Title: Proteins in laser-microdissected fibroblastic foci from human idiopathic pulmonary fibrosis lungs (1 to 384 of 2693)

Fibroblastic foci are the active lesions of idiopathic pulmonary fibrosis. In them, fibroblasts and myofibroblasts lay down new extracellular matrix. The foci were cut by laser capture microdissection from formalin-fixed, paraffin-embedded IPF lung sections.

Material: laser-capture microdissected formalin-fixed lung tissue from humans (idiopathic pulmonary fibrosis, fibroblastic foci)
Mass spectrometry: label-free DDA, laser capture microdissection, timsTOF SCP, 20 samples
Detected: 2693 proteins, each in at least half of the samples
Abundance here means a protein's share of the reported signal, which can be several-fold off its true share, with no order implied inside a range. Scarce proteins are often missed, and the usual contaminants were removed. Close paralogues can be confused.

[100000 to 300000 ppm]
gene	protein
COL1A1	Collagen alpha-1(I) chain

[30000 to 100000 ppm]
gene	protein_name
ACTB	Actin, cytoplasmic 1
COL1A2	Collagen alpha-2(I) chain
COL3A1	Collagen alpha-1(III) chain

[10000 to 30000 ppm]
symbol	name
ALB	Albumin
COL6A3	Collagen alpha-3(VI) chain
FLNA	Filamin-A
MYH11	Myosin-11
VIM	Vimentin

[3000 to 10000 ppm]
gene	description
ACTG2	Actin, gamma-enteric smooth muscle
AHNAK	Neuroblast differentiation-associated protein AHNAK
ANXA2	Annexin A2
COL14A1	Collagen alpha-1(XIV) chain
COL6A1	Collagen alpha-1(VI) chain
COL6A2	Collagen alpha-2(VI) chain
FBN1	Fibrillin-1
FN1	Fibronectin
GAPDH	Glyceraldehyde-3-phosphate dehydrogenase
H2BC12	Histone H2B type 1-K
HBA1	Hemoglobin subunit alpha
HBB	Hemoglobin subunit beta
IGHG1	Immunoglobulin heavy constant gamma 1
LMNA	Prelamin-A/C
MYH9	Myosin-9
PLEC	Plectin
TAGLN	Transgelin
TGM2	Protein-glutamine gamma-glutamyltransferase 2
TLN1	Talin-1
TPM4	Tropomyosin alpha-4 chain
VCL	Vinculin

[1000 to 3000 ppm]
gene	protein_name
A2M	Alpha-2-macroglobulin
ACTN1	Alpha-actinin-1
ACTN4	Alpha-actinin-4
ADH1B	All-trans-retinol dehydrogenase [NAD(+)] ADH1B
AK8	Adenylate kinase 8
ALDOA	Fructose-bisphosphate aldolase A
ANXA1	Annexin A1
ANXA5	Annexin A5
ANXA6	Annexin A6
AOC3	Amine oxidase [copper-containing] 3
APCS	Serum amyloid P-component
ATP5F1A	ATP synthase F(1) complex subunit alpha, mitochondrial
ATP5F1B	ATP synthase F(1) complex subunit beta, mitochondrial
C3	Complement C3
CALD1	Caldesmon
CALM1	Calmodulin-1
CAVIN1	Caveolae-associated protein 1
CFL1	Cofilin-1
CLPX	ATP-dependent clpX-like chaperone, mitochondrial
CLTC	Clathrin heavy chain 1
CNN1	Calponin-1
CNN3	Calponin-3
COL12A1	Collagen alpha-1(XII) chain
COL4A1	Collagen alpha-1(IV) chain
COL4A2	Collagen alpha-2(IV) chain
COL5A2	Collagen alpha-2(V) chain
COL8A1	Collagen alpha-1(VIII) chain
CSRP1	Cysteine and glycine-rich protein 1
DES	Desmin
DPYSL2	Dihydropyrimidinase-related protein 2
DSP	Desmoplakin
DYNC1H1	Cytoplasmic dynein 1 heavy chain 1
EEF1A1	Elongation factor 1-alpha 1
EMILIN1	EMILIN-1
ENO1	Alpha-enolase
FGA	Fibrinogen alpha chain
FGB	Fibrinogen beta chain
FLNC	Filamin-C
GSN	Gelsolin
H1-4	Histone H1.4
H2AC11	Histone H2A type 1
H3C1	Histone H3.1
H4C1	Histone H4
HP	Haptoglobin
HSP90AA1	Heat shock protein HSP 90-alpha
HSP90B1	Endoplasmin
HSPA1A	Heat shock 70 kDa protein 1A
HSPA5	Endoplasmic reticulum chaperone BiP
HSPA8	Heat shock cognate 71 kDa protein
HSPB1	Heat shock protein beta-1
HSPG2	Basement membrane-specific heparan sulfate proteoglycan core protein
IGHA1	Immunoglobulin heavy constant alpha 1
IGKC	Immunoglobulin kappa constant
IQGAP1	Ras GTPase-activating-like protein IQGAP1
KRT19	Keratin, type I cytoskeletal 19
KRT8	Keratin, type II cytoskeletal 8
LGALS1	Galectin-1
LUM	Lumican
MSN	Moesin
MYH10	Myosin-10
MYL6	Myosin light polypeptide 6
P4HB	Protein disulfide-isomerase
PDIA3	Protein disulfide-isomerase A3
PFN1	Profilin-1
PGK1	Phosphoglycerate kinase 1
PKM	Pyruvate kinase PKM
POSTN	Periostin
PPIA	Peptidyl-prolyl cis-trans isomerase A
PRDX1	Peroxiredoxin-1
RPS27A	Ubiquitin-ribosomal protein eS31 fusion protein
S100A6	Protein S100-A6
S100A9	Protein S100-A9
SERPINA1	Alpha-1-antitrypsin
SPTAN1	Spectrin alpha chain, non-erythrocytic 1
SPTBN1	Spectrin beta chain, non-erythrocytic 1
TAGLN2	Transgelin-2
TF	Serotransferrin
TNC	Tenascin
TPM1	Tropomyosin alpha-1 chain
TUBA1A	Tubulin alpha-1A chain
TUBB	Tubulin beta chain
TUBB4B	Tubulin beta-4B chain

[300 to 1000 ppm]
gene	protein
ACTA1	Actin, alpha skeletal muscle
ACTR3	Actin-related protein 3
ALDH2	Aldehyde dehydrogenase, mitochondrial
ALDH7A1	Alpha-aminoadipic semialdehyde dehydrogenase
ALDH9A1	4-trimethylaminobutyraldehyde dehydrogenase
ANXA4	Annexin A4
AP2A1	AP-2 complex subunit alpha-1
APOA1	Apolipoprotein A-I
APOB	Apolipoprotein B-100
ARF3	ADP-ribosylation factor 3
ARPC1B	Actin-related protein 2/3 complex subunit 1B
ARPC2	Actin-related protein 2/3 complex subunit 2
ATP1A1	Sodium/potassium-transporting ATPase subunit alpha-1
ATP2A2	Sarcoplasmic/endoplasmic reticulum calcium ATPase 2
ATP5PD	ATP synthase peripheral stalk subunit d, mitochondrial
AZGP1	Zinc-alpha-2-glycoprotein
BGN	Biglycan
C4B	Complement C4-B
C9	Complement component C9
CA1	Carbonic anhydrase 1
CALR	Calreticulin
CANX	Calnexin
CAP1	Adenylyl cyclase-associated protein 1
CAPG	Macrophage-capping protein
CAPZB	F-actin-capping protein subunit beta
CAT	Catalase
CES1	Liver carboxylesterase 1
CFAP57	Cilia- and flagella-associated protein 57
CFB	Complement factor B
CFH	Complement factor H
CKAP4	Cytoskeleton-associated protein 4
CLU	Clusterin
COL11A1	Collagen alpha-1(XI) chain
COL2A1	Collagen alpha-1(II) chain
COL5A1	Collagen alpha-1(V) chain
COPA	Coatomer subunit alpha
CORO1A	Coronin-1A
CRIP2	Cysteine-rich protein 2
CSTF2	Cleavage stimulation factor subunit 2
CTSD	Cathepsin D
DCN	Decorin
DEFA1	Neutrophil defensin 1
DPYSL3	Dihydropyrimidinase-related protein 3
DSTN	Destrin
EEF1G	Elongation factor 1-gamma
EEF2	Elongation factor 2
EFEMP1	EGF-containing fibulin-like extracellular matrix protein 1
EHD2	EH domain-containing protein 2
EIF4A1	Eukaryotic initiation factor 4A-I
ELANE	Neutrophil elastase
ESYT3	Extended synaptotagmin-3
F13A1	Coagulation factor XIII A chain
FABP5	Fatty acid-binding protein 5
FBLN1	Fibulin-1
FBLN2	Fibulin-2
FERMT2	Fermitin family homolog 2
FGG	Fibrinogen gamma chain
FHL1	Four and a half LIM domains protein 1
FLNB	Filamin-B
GDI2	Rab GDP dissociation inhibitor beta
GLUD1	Glutamate dehydrogenase 1, mitochondrial
GNAI2	Guanine nucleotide-binding protein G(i) subunit alpha-2
GOLGA4	Golgin subfamily A member 4
GPI	Glucose-6-phosphate isomerase
GSTP1	Glutathione S-transferase P
H1-5	Histone H1.5
H3-7	Histone H3-7
HADHA	Trifunctional enzyme subunit alpha, mitochondrial
HADHB	Trifunctional enzyme subunit beta, mitochondrial
HBD	Hemoglobin subunit delta
HDLBP	Vigilin
HK1	Hexokinase-1
HNRNPA2B1	Heterogeneous nuclear ribonucleoproteins A2/B1
HNRNPC	Heterogeneous nuclear ribonucleoproteins C1/C2
HNRNPK	Heterogeneous nuclear ribonucleoprotein K
HNRNPM	Heterogeneous nuclear ribonucleoprotein M
HNRNPU	Heterogeneous nuclear ribonucleoprotein U
HSP90AB1	Heat shock protein HSP 90-beta
HSPA9	Stress-70 protein, mitochondrial
HSPD1	60 kDa heat shock protein, mitochondrial
IGHG2	Immunoglobulin heavy constant gamma 2
IGHG3	Immunoglobulin heavy constant gamma 3
IGHM	Immunoglobulin heavy constant mu
IGLL5	Immunoglobulin lambda-like polypeptide 5
ILK	Scaffold protein ILK
ITGB1	Integrin beta-1
JUP	Junction plakoglobin
KRT18	Keratin, type I cytoskeletal 18
KRT7	Keratin, type II cytoskeletal 7
LAMA5	Laminin subunit alpha-5
LAMB2	Laminin subunit beta-2
LAMC1	Laminin subunit gamma-1
LASP1	LIM and SH3 domain protein 1
LCP1	Plastin-2
LDHA	L-lactate dehydrogenase A chain
LDHB	L-lactate dehydrogenase B chain
LPP	Lipoma-preferred partner
LTBP2	Latent-transforming growth factor beta-binding protein 2
LTF	Lactotransferrin
LYZ	Lysozyme C
MAP4	Microtubule-associated protein 4
MAPRE3	Microtubule-associated protein RP/EB family member 3
MDH2	Malate dehydrogenase, mitochondrial
MPO	Myeloperoxidase
MVP	Major vault protein
MYL12B	Myosin regulatory light chain 12B
MYL9	Myosin regulatory light polypeptide 9
MYLK	Myosin light chain kinase, smooth muscle
MYO1C	Unconventional myosin-Ic
MYOF	Myoferlin
NCL	Nucleolin
OGN	Mimecan
PALLD	Palladin
PARK7	Parkinson disease protein 7
PCBP1	Poly(rC)-binding protein 1
PDIA4	Protein disulfide-isomerase A4
PDLIM1	PDZ and LIM domain protein 1
PDLIM7	PDZ and LIM domain protein 7
PEBP1	Phosphatidylethanolamine-binding protein 1
PGM5	Phosphoglucomutase-like protein 5
PLS3	Plastin-3
PPIB	Peptidyl-prolyl cis-trans isomerase B
PRDX2	Peroxiredoxin-2
PRDX6	Peroxiredoxin-6
PRELP	Prolargin
PYGB	Glycogen phosphorylase, brain form
RACK1	Small ribosomal subunit protein RACK1
RPA1	Replication protein A 70 kDa DNA-binding subunit
RPL13	Large ribosomal subunit protein eL13
RPL23A	Large ribosomal subunit protein uL23
RPL6	Large ribosomal subunit protein eL6
RPN1	Dolichyl-diphosphooligosaccharide--protein glycosyltransferase subunit 1
RPS11	Small ribosomal subunit protein uS17
RPS3	Small ribosomal subunit protein uS3
RPS3A	Small ribosomal subunit protein eS1
RPS8	Small ribosomal subunit protein eS8
RPS9	Small ribosomal subunit protein uS4
RPSA	Small ribosomal subunit protein uS2
RRBP1	Ribosome-binding protein 1
S100A10	Protein S100-A10
S100A11	Protein S100-A11
S100A4	Protein S100-A4
S100A8	Protein S100-A8
SCLT1	Sodium channel and clathrin linker 1
SELENBP1	Methanethiol oxidase
SEPTIN11	Septin-11
SEPTIN9	Septin-9
SERPINB1	Leukocyte elastase inhibitor
SERPINF1	Pigment epithelium-derived factor
SERPINH1	Serpin H1
SND1	Staphylococcal nuclease domain-containing protein 1
SORBS1	Sorbin and SH3 domain-containing protein 1
SPTBN2	Spectrin beta chain, non-erythrocytic 2
STOM	Stomatin
TGFBI	Transforming growth factor-beta-induced protein ig-h3
TKT	Transketolase
TMOD3	Tropomodulin-3
TMSB4X	Thymosin beta-4
TNS1	Tensin-1
TPI1	Triosephosphate isomerase
TPM2	Tropomyosin beta chain
TPSB2	Tryptase beta-2
TRIM71	E3 ubiquitin-protein ligase TRIM71
TUBA3E	Tubulin alpha-3E chain
TUBB6	Tubulin beta-6 chain
TUFM	Elongation factor Tu, mitochondrial
TXN	Thioredoxin
UBA1	Ubiquitin-like modifier-activating enzyme 1
VAT1	Synaptic vesicle membrane protein VAT-1 homolog
VCAN	Versican core protein
VCP	Transitional endoplasmic reticulum ATPase
VTN	Vitronectin
WDR1	WD repeat-containing protein 1
YWHAB	14-3-3 protein beta/alpha
YWHAE	14-3-3 protein epsilon
YWHAH	14-3-3 protein eta
YWHAZ	14-3-3 protein zeta/delta
ZYX	Zyxin

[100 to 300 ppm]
gene_name	protein_name
ACTR2	Actin-related protein 2
ADH5	Alcohol dehydrogenase class-3
AHCY	Adenosylhomocysteinase
AKAP12	A-kinase anchor protein 12
ALDH1A1	Aldehyde dehydrogenase 1A1
AP1B1	AP-1 complex subunit beta-1
ARHGAP1	Rho GTPase-activating protein 1
ARHGDIA	Rho GDP-dissociation inhibitor 1
ARHGDIB	Rho GDP-dissociation inhibitor 2
ARPC4	Actin-related protein 2/3 complex subunit 4
ARRB1	Beta-arrestin-1
CALU	Calumenin
CAND1	Cullin-associated NEDD8-dissociated protein 1
CAPN1	Calpain-1 catalytic subunit
CAPZA1	F-actin-capping protein subunit alpha-1
CAV1	Caveolin-1
CBR1	Carbonyl reductase [NADPH] 1
CCT2	T-complex protein 1 subunit beta
CCT6A	T-complex protein 1 subunit zeta
CCT8	T-complex protein 1 subunit theta
CLIC1	Chloride intracellular channel protein 1
CLIC4	Chloride intracellular channel protein 4
COL18A1	Collagen alpha-1(XVIII) chain
COPB2	Coatomer subunit beta'
COPG1	Coatomer subunit gamma-1
CP	Ceruloplasmin
CTNNA1	Catenin alpha-1
CTSG	Cathepsin G
CYB5R3	NADH-cytochrome b5 reductase 3
EEA1	Early endosome antigen 1
EEF1D	Elongation factor 1-delta
EHD1	EH domain-containing protein 1
EPB41L2	Band 4.1-like protein 2
EPHX1	Epoxide hydrolase 1
EZR	Ezrin
FBLN5	Fibulin-5
FTH1	Ferritin heavy chain
GANAB	Neutral alpha-glucosidase AB
GGCT	Gamma-glutamylcyclotransferase
HMCN1	Hemicentin-1
HPX	Hemopexin
HSPE1	10 kDa heat shock protein, mitochondrial
IDH1	Isocitrate dehydrogenase [NADP] cytoplasmic
IDH2	Isocitrate dehydrogenase [NADP], mitochondrial
IGLC3	Immunoglobulin lambda constant 3
IMMT	MICOS complex subunit MIC60
ITIH1	Inter-alpha-trypsin inhibitor heavy chain H1
KANK2	KN motif and ankyrin repeat domain-containing protein 2
KIF5B	Kinesin-1 heavy chain
LAP3	Cytosol aminopeptidase
LMCD1	LIM and cysteine-rich domains protein 1
LRP1	Prolow-density lipoprotein receptor-related protein 1
LRRFIP2	Leucine-rich repeat flightless-interacting protein 2
LTA4H	Leukotriene A-4 hydrolase
LTBP1	Latent-transforming growth factor beta-binding protein 1
MACF1	Microtubule-actin cross-linking factor 1, isoforms 1/2/3/4/5
MARCKS	Myristoylated alanine-rich C-kinase substrate
MMP23B	Matrix metalloproteinase-23
NID1	Nidogen-1
PABPC1	Polyadenylate-binding protein 1
PDCD6IP	Programmed cell death 6-interacting protein
PGD	6-phosphogluconate dehydrogenase, decarboxylating
PGM1	Phosphoglucomutase-1
PHB2	Prohibitin-2
PRKCSH	Glucosidase 2 subunit beta
PRKDC	DNA-dependent protein kinase catalytic subunit
PSME1	Proteasome activator complex subunit 1
RAB11B	Ras-related protein Rab-11B
RAB14	Ras-related protein Rab-14
RAN	GTP-binding nuclear protein Ran
RAP1B	Ras-related protein Rap-1b
RNH1	Ribonuclease inhibitor
RPL31	Large ribosomal subunit protein eL31
RPL4	Large ribosomal subunit protein uL4
RPL7	Large ribosomal subunit protein uL30
RPL7A	Large ribosomal subunit protein eL8
RPS16	Small ribosomal subunit protein uS9
RPS18	Small ribosomal subunit protein uS13
RPS2	Small ribosomal subunit protein uS5
RPS4X	Small ribosomal subunit protein eS4, X isoform
RPS6	Small ribosomal subunit protein eS6
SAMHD1	Deoxynucleoside triphosphate triphosphohydrolase SAMHD1
SEPTIN2	Septin-2
SEPTIN7	Septin-7
SERPINA3	Alpha-1-antichymotrypsin
SLC25A5	ADP/ATP translocase 2
SMTN	Smoothelin
SYNPO2	Synaptopodin-2
TALDO1	Transaldolase
TCP1	T-complex protein 1 subunit alpha
TXNDC5	Thioredoxin domain-containing protein 5
VWF	von Willebrand factor
XRCC5	X-ray repair cross-complementing protein 5
XRCC6	X-ray repair cross-complementing protein 6

Fibrillar collagens I and III dominate, together with collagen VI, fibrillin-1, fibronectin and transglutaminase 2, which fits active matrix deposition. Smooth muscle myosin, transgelin, smooth muscle gamma-actin, caldesmon and desmin indicate myofibroblasts or nearby smooth muscle. Hemoglobin, albumin and immunoglobulins come from blood and plasma. The 20 replicates are repeated captures from fewer individuals, so they are not independent samples.